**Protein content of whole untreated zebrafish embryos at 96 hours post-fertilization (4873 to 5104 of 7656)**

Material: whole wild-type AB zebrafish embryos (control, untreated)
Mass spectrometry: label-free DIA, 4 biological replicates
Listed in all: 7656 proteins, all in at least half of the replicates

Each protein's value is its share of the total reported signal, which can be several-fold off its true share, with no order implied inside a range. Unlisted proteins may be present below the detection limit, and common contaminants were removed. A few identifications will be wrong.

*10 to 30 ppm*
acss3 (propionate--CoA ligase) [A0A8N7TBI0]
alx4a (ALX homeobox 4a) [E7FGP3]
apold1b (Apolipoprotein L6-like) [A0A8M2BE66]
asap1a (ArfGAP with SH3 domain, ankyrin repeat and PH domain 1a isoform X1) [A0A8M2BAL0]
asrgl1 (Isoaspartyl peptidase/L-asparaginase) [Q5BKW9]
atg101 (Autophagy-related protein 101) [Q3B736]
atp8b1 (Phospholipid-transporting ATPase) [E7FFK0]
aup1 (Lipid droplet-regulating VLDL assembly factor AUP1) [Q6PBN5]
bcs1l (Mitochondrial chaperone BCS1) [Q7ZV60]
brd3b (Bromodomain-containing protein 3 isoform X1) [A0A8M2BCV6]
brd9 (Bromodomain-containing protein 9) [Q7ZUF2]
cacna1sa (Voltage-dependent L-type calcium channel subunit alpha) [A0A8M2BFL7]
camsap1b (Calmodulin-regulated spectrin-associated protein 1-B) [A5WUN7]
Capn1 (Calpain 1, large subunit) [Q7ZUR1]
caskin1 (Caskin-1 isoform X1) [A0A8M3AY55]
ccdc167 (Coiled-coil domain-containing protein 167) [Q5RHZ2]
cee (Golgi to ER traffic protein 4 homolog) [F1R3Y3]
cfhl4 (Complement factor H like 4 isoform X1) [A0A8M3AMD6]
cldn10 (Claudin) [B8JLG4]
clvs2 (Clavesin-2) [Q5SPP0]
cmlc1 (Cardiac myosin light chain-1) [A0A8N7UZM3]
col28a1 (Collagen alpha-1(XXVIII) chain isoform X1) [C0H5W1]
coro2a (Coronin) [F1QR96]
ctdspl2b/ctdspl2a (CTD small phosphatase-like protein 2-B) [A4QNX6]
cutl1 (Protein CASP) [Q6DI42]
dag (Dystroglycan 1) [F1QMH7]
dbr1 (Lariat debranching enzyme) [Q7T3E4]
dcaf13 (DDB1- and CUL4-associated factor 13) [Q803X4]
edil3a (EGF-like repeat and discoidin I-like domain-containing protein 3 isoform X1) [A0A0R4IMA9]
emilin1a (EMILIN-1-A) [F1QC17]
endoub (Uridylate-specific endoribonuclease B) [Q503V9]
epd (Ependymin) [P17561]
ermp1 (Endoplasmic reticulum metallopeptidase 1) [A0A8M2BL61]
esyt1b (Extended synaptotagmin-1 isoform X1) [A0A8N7T8M6]
fam20b (Glycosaminoglycan xylosylkinase) [Q5RH51]
fam32al (Protein FAM32A-like) [Q6GQN4]
fc13d08 (Poly (ADP-ribose) polymerase family, member 12b) [Q1LVS6]
fc57c04 (UPF0577 protein KIAA1324-like homolog isoform X1) [A0A8M2BBU3]
fc85b02 (High-mobility group 20B) [Q503Z1]
fdx1 (Adrenodoxin) [E7F7J1]
fe49h06 (Transmembrane protein 106A) [F1QGG7]
fi33f01 (Si:dkeyp-84f3.5) [X1WGY3]
fi86h10 (Nuclear factor related to kappa-B-binding protein) [A0A8M2B866]
fkhr (Forkhead box protein O3) [Q9W7F8]
fzr1b (Fizzy-related protein homolog isoform X1) [A0A8M1RLN6]
gak (Cyclin-G-associated kinase isoform X1) [A0A8M3B9D0]
gba1 (Glucosylceramidase) [E7EZM1]
gdpd3 (Glycerophosphodiester phosphodiesterase domain containing 1 like) [Q6P2T3]
ggt5 (Glutathione hydrolase) [E9QDV5]
gm2a (Ganglioside GM2 activator isoform X1) [A0A8M2BKE8]
gnaz (Guanine nucleotide binding protein (G protein), alpha z polypeptide) [A0A0G2LAU9]
golga5 (Golgin subfamily A member 5) [Q7SXE4]
guk1 (Guanylate kinase 1) [Q6PC32]
hdac6 (Histone deacetylase 6) [F8W4B7]
hgfl1 (Hepatocyte growth factor-like 1) [Q90ZN6]
hyi (Putative hydroxypyruvate isomerase) [Q7T3H9]
im:6899520 (Membrane protein, palmitoylated 6a (MAGUK p55 subfamily member 6)) [F1QKE3]
im:6901729 (11-cis retinol dehydrogenase isoform X1) [F1RCW4]
im:7136651 (RAB22A, member RAS oncogene family) [Q5U3U2]
ino80 (Chromatin-remodeling ATPase INO80) [A0A8M3ARX1]
ipo13 (Importin-13) [F1Q9F5]
itfg1 (Integrin alpha FG-GAP repeat-containing 1) [E7F1C8]
jarid2a (Jumonji, AT-rich interactive domain 2a) [E7F6J7]
kcnab2a (Voltage-gated potassium channel subunit beta-1) [A0A8M9QM51]
kidins220b (Kinase D-interacting substrate of 220 kDa B) [Q7T163]
kif15 (Kinesin-like protein KIF15) [A0A8M1REI0]
kif1b (Kinesin-like protein KIF1B isoform X1) [A0A8M3AV93]
krr1 (KRR1 small subunit processome component) [A0A8M1NAE1]
lamtor1 (Ragulator complex protein LAMTOR1) [E7FBZ6]
larp4ab (La-related protein 4 isoform X5) [A0A8M6YZR7]
ldhd (Probable D-lactate dehydrogenase, mitochondrial) [F1QXM5]
lin28a (Protein lin-28 homolog A) [Q803L0]
LOC100334341 (Protocadherin alpha-3-like) [A0A8M1RHM3]
LOC100537342 (Transcription factor COE3-like isoform X1) [A0A8M9PVV6]
LOC103909945 (Nuclear export mediator factor NEMF) [A0A8M3APE4]
LOC108191643 (LIM domain and actin-binding protein 1-like) [A0A8M9QLS4]
LOC110438072 (Uncharacterized protein isoform X4) [A0A8M9PA02]
LOC559637 (Synaptotagmin) [A0A8M9QBF7]
magi1a (Membrane-associated guanylate kinase, WW and PDZ domain-containing protein 1 isoform X1) [A0A8M2B284]
man2c1 (alpha-mannosidase) [A0A8M3B7A6]
mex3a (Mex-3 RNA binding family member A) [E7EXM9]
mkrn2 (E3 ubiquitin-protein ligase makorin-2) [Q9DFG8]
mlst8 (Target of rapamycin complex subunit lst8) [Q803V5]
mp:zf637-1-000544 (Nucleolar pre-ribosomal-associated protein 1) [A0A0R4ILM9]
mrpl41 (Large ribosomal subunit protein mL41) [Q502B0]
msn (Moesin b) [E7F638]
mtmr2 (Phosphatidylinositol-3,5-bisphosphate 3-phosphatase MTMR2) [A0JMK5]
myo10l1 (Myosin X,-like 1) [I3ITL5]
narfl (Cytosolic Fe-S cluster assembly factor narfl) [A2RRV9]
nbn (Nibrin) [Q5I2W8]
ncx1n (Sodium calcium exchanger 1n) [Q32SG7]
nek9 (serine/threonine-protein kinase Nek9) [A0A8M9PLP7]
nfxl1 (NF-X1-type zinc finger protein NFXL1) [F8W2N9]
nip7 (60S ribosome subunit biogenesis protein NIP7 homolog) [Q503P2]
nipa2 (Magnesium transporter NIPA2 isoform X1) [A0A8M2BDB1]
nipblb (Nipped-B-like protein B) [F1QBY1]
nrp1a (Neuropilin-1a) [Q8QFX6]
nt5dc3 (5'-nucleotidase domain-containing 3) [E7FFE8]
ocln (Occludin) [F1R799]
ogdhl (oxoglutarate dehydrogenase (succinyl-transferring)) [E7FGK9]
p62 (Sequestosome-1) [F1Q5Z8]
pank4 (4'-phosphopantetheine phosphatase) [A0A8M1P4R1]
pcid2 (PCI domain-containing protein 2) [Q5U3P0]
PHC2 (Polyhomeotic homolog 2b (Drosophila)) [F6P2R0]
pias2 (E3 SUMO-protein ligase PIAS2 isoform X1) [A0A8M2BCP8]
pkp3b (Plakophilin 3b) [F1QWE6]
plxna1 (Plexin-A1) [A8IYK2]
poglut2 (Protein O-glucosyltransferase 2) [Q7ZVE6]
pou3f3b (POU domain, class 3, transcription factor 3-B) [P79745]
prkar1b (Protein kinase, cAMP-dependent, regulatory, type I, beta) [Q08C49]
proser1 (Proline and serine-rich 1) [E7FCT7]
prpf4ba (Serine/threonine-protein kinase PRP4 homolog) [B0V1K6]
psip1b (Trichohyalin isoform X1) [A0A8M9PX56]
ptges3l (Si:ch211-131k2.3) [F1QBW9]
rab34 (RAB34, member RAS oncogene family) [Q5XJS4]
ranbp3a (Ran-binding protein 3 isoform X1) [A0A8M9QLI8]
rap1gds1 (Rap1 GTPase-GDP dissociation stimulator 1) [A0A8M9Q945]
rbm24 (RNA-binding protein 24) [Q76LC6]
reps1 (RalBP1-associated Eps domain-containing protein 1 isoform X1) [A0A8M2B7S1]
ric8a (Chaperone Ric-8A) [Q642H7]
rsf1b.1 (Remodeling and spacing factor 1 isoform X1) [A0A8M6Z1G1]
sb:cb385 (Prolactin regulatory element-binding) [Q6DHN1]
sdf4 (45 kDa calcium-binding protein) [Q7ZUC2]
selenoo1 (Protein adenylyltransferase SelO-1, mitochondrial) [Q1LVN8]
sh3glb1a (Endophilin-B1) [A0A8M3AW37]
sh3pxd2a (SH3 and PX domain-containing protein 2A) [Q1LYG0]
si:ch1073-179p4.3 (thioredoxin-disulfide reductase) [F1Q6Z6]
si:ch211-106j24.1 (Aminopeptidase) [E7F123]
si:ch211-165i18.2 (Novel protein similar to vertebrate endonuclease domain containing 1 (ENDOD1)) [A5PM73]
si:ch211-175l6.9 (Si:ch211-175l6.9 protein) [A7MD64]
si:ch211-188c16.3 (Complement component 8, beta polypeptide) [A8HAJ8]
si:ch211-191a24.3 (Tensin-3) [A0A8M9PC51]
si:ch211-201h21.5 (Si:ch211-201h21.5) [A2VD36]
si:ch211-285f17.1 (Sickle tail protein homolog isoform X1) [A0A8M9PM53]
si:dkey-122a22.2 (Si:dkey-122a22.2) [F8W4T1]
si:dkey-176g4.2 (Ragulator complex protein LAMTOR5) [E7FA90]
si:dkey-180p18.2 (Cation/H+ exchanger protein 1) [Q5RH62]
si:dkey-192m14.2 (Zinc finger and BTB domain-containing 37) [Q1LV62]
si:dkey-202n12.1 (Zona pellucida glycoprotein 2, like 1 precursor) [A7MBW8]
si:dkey-202n14.1 (Purine-rich element binding protein B-like) [A0A0R4IS70]
si:dkey-245n4.2 (Uncharacterized protein si:dkey-245n4.2 isoform X1) [A0A8M9QEU9]
si:dkey-261h17.1 (Si:dkey-261h17.1) [E9QH19]
si:dkey-30o19.2 (DnaJ (Hsp40) homolog, subfamily A, member 3B) [Q7SXK8]
si:dkey-36g24.3 (Atypical kinase COQ8A, mitochondrial-like) [E7F0M3]
si:dkey-90l23.1 (Uncharacterized protein si:dkey-90l23.1) [A0A8M9Q4R3]
si:dkeyp-38g8.5 (Si:dkeyp-38g8.5) [B0S5X1]
si:dkeyp-84f3.9 (Gastrula zinc finger protein XlCGF48.2-like) [X1WC64]
si:rp71-1f1.3 (MICOS complex subunit) [Q5XJ26]
sirt5 (NAD-dependent protein deacylase sirtuin-5, mitochondrial) [Q6DHI5]
slc25a26 (Mitochondrial S-adenosylmethionine carrier protein) [Q4V9P0]
slc25a46 (Mitochondrial outer membrane protein SLC25A46) [Q6DGU5]
slc4a2a (Anion exchange protein) [A0A8M9PZ09]
slc6a11b (Transporter) [A0A8M6Z396]
slc8a3 (Sodium/calcium exchanger 3 isoform X1) [A0A8M2B340]
slit1a (Slit homolog 2 protein isoform X1) [Q3S2J2]
smad2 (Mothers against decapentaplegic homolog 2) [Q9I9P9]
snx9b (Sorting nexin) [A0A8M9PBT0]
sox5 (Transcription factor SOX-5 isoform X1) [A0A8M9Q0N4]
srcin1b (Zgc:114120) [Q4V8V7]
suz12b (Polycomb protein suz12-B) [B0R1D5]
syf2 (Pre-mRNA-splicing factor syf2) [Q6DGP2]
tanc2a (Protein TANC2 isoform X1) [A0A2R8Q7B6]
tars2 (threonine--tRNA ligase) [A0A8M9PJQ9]
tbc1d23 (TBC1 domain family member 23) [Q7SXV1]
tbp (TATA-box-binding protein) [Q7SXL3]
tm4sf2 (Tetraspanin) [Q7SXT2]
tp53i11 (Tumor protein p53-inducible protein 11) [Q08BP4]
tp53inp2 (Tumor protein p53 inducible nuclear protein 2) [A0A2R8Q3N4]
tppp2 (Tubulin polymerization-promoting protein family member 2) [E7FA56]
ube2f (NEDD8-conjugating enzyme UBE2F) [Q6NY82]
ube2o ((E3-independent) E2 ubiquitin-conjugating enzyme) [A0A8M3B1J4]
ublcp1 (Ubiquitin-like domain-containing CTD phosphatase 1) [Q6DI37]
uhrf1bp1l (UHRF1-binding protein 1-like isoform X1) [A0A8M3B8Z1]
upf2 (regulator of nonsense transcripts 2) [A0A8M6YZM1]
usp34 (ubiquitinyl hydrolase 1) [A0A8M3AKU3]
vas (RNA helicase) [O42107]
washc1 (WASH complex subunit 1) [A4IG59]
wdr4 (tRNA (guanine-N(7)-)-methyltransferase non-catalytic subunit wdr4) [A4IGH4]
wdr54 (WD repeat-containing protein 54 isoform X1) [A0A8M2BCK5]
wu:fa05d01 (Transcription initiation factor IIE subunit beta) [Q6NXA3]
wu:fb74a06 (E3 ubiquitin-protein ligase UBR7) [Q803P8]
wu:fb79a10 (Exosome complex component RRP43) [Q6DRN4]
wu:fc47b08 (RAS-related 2) [Q568M0]
wu:fd15a05 (Eukaryotic translation initiation factor 4E nuclear import factor 1) [E7FDR0]
wu:fj08a12 (Amyloid-beta A4 protein) [Q6NUZ1]
wu:fj61b01 (Dual specificity mitogen-activated protein kinase kinase 1) [Q4V947]
wu:fl03a12 (Transcription initiation factor TFIID subunit 12) [Q6P013]
xirp1 (Xin actin-binding repeat-containing protein 1) [Q5PZ43]
yjefn3 (YjeF N-terminal domain-containing 3) [Q1LVI2]
zc2hc1a (Zinc finger C2HC domain-containing protein 1A) [Q7SXT7]
zfhx2 (Zinc finger homeobox protein 4 isoform X1) [A0A8M1PYY4]
zftraf1 (Zinc finger TRAF-type-containing protein 1) [Q08CH8]
zgc:100962 (NIMA (Never in mitosis gene a)-related kinase 7) [Q6DEH7]
zgc:101641 (BMP-2-inducible protein kinase isoform 1) [A0A0R4IUS2]
zgc:109974 (Transmembrane protein 199) [A8E5C6]
zgc:110066 (DDB1- and CUL4-associated factor 11) [Q499B0]
zgc:110288 (FCF1 rRNA-processing protein) [Q568H9]
zgc:110329 (Tetraspanin-15) [Q568F4]
zgc:112185 (UPF0488 protein C8orf33 homolog) [Q5BJC4]
zgc:112197 (Glycerol-3-phosphate dehydrogenase) [Q567A1]
zgc:112493 (Carboxypeptidase B2 (plasma)) [E7F897]
zgc:123266 (Phosphatidylinositol-3,5-bisphosphate 3-phosphatase) [Q32PM3]
zgc:152928 (Carboxypeptidase D, b) [E7FFQ7]
zgc:153446 (Calpain-5) [A0JMG3]
zgc:153748 (3'-phosphoadenosine 5'-phosphosulfate synthase 2a) [A0JPF3]
zgc:154008 (Guanine nucleotide-binding protein-like 1) [Q1LXP8]
zgc:154091 (Protein phosphatase 1L) [A0JMP2]
zgc:158135 (Phosphatidylserine decarboxylase proenzyme, mitochondrial) [A1A5T2]
zgc:158234 (PAX3 and PAX7-binding protein 1) [E9QDJ4]
zgc:158324 (Solute carrier family 32 (GABA vesicular transporter), member 1) [A1L1T3]
zgc:158680 (Interleukin 1 receptor-like 1 ligand precursor) [A1L273]
zgc:162640 (Coiled-coil-helix-coiled-coil-helix domain-containing 1) [A3KNX4]
zgc:55550 (small monomeric GTPase) [Q7SY59]
zgc:55835 (Acyl-CoA dehydrogenase family member 11) [Q7ZVN9]
zgc:56150 (Syap1 protein) [Q7ZV98]
zgc:63523 (Paralemmin 1b) [A0A2R8RTM3]
zgc:63980 (Protein SEC13 homolog) [Q7T2E1]
zgc:65964 (glutathione transferase) [Q6PH41]
zgc:66134 (Phosphatidate cytidylyltransferase) [Q7SXP9]
zgc:73166 (Vesicle-associated membrane protein 4) [F6P4N7]
zgc:77424 (Guided entry of tail-anchored proteins factor) [A0A0R4ING6]
zgc:77906 (Dehydrogenase/reductase (SDR family) member 13-like 1) [Q6P001]
zgc:85873 (Achalasia, adrenocortical insufficiency, alacrimia) [Q6NW98]
zgc:85939 (Angio-associated migratory cell protein) [Q6NW65]
zgc:86702 (GPI-anchor transamidase) [Q6IQM5]
zgc:86801 (Tetratricopeptide repeat domain 4) [Q6IQE3]
zgc:92127 (Something about silencing protein 10) [Q66I02]
zgc:92337 (Bifunctional coenzyme A synthase precursor) [Q66HW0]
zgc:92458 (Sorting nexin 7) [A0A0R4IBS8]
zgc:92612 (Hepatoma-derived growth factor-related protein 3) [Q5FVD1]
ZNF261 (Uncharacterized protein isoform X1) [A0A8M2B6F4]
znf462 (Zinc finger protein 462 isoform X1) [A0A8M9PCW4]